TOMM70 (Translocase of outer mitochondrial membrane 70) in Chlorocebus sabaeus

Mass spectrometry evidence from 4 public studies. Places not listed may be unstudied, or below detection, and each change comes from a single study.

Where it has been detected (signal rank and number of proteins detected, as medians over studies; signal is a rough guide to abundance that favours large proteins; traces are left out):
- Vero E6 cells	#810 of 5100 (2 studies, 480 to 1100)
- Vero E6 cells (Chlorocebus sabaeus with Severe acute respiratory syndrome coronavirus 2)	#800 of 4400 (3 studies, 430 to 940)
- COS-7 cells	#1500 of 7900 (1 study)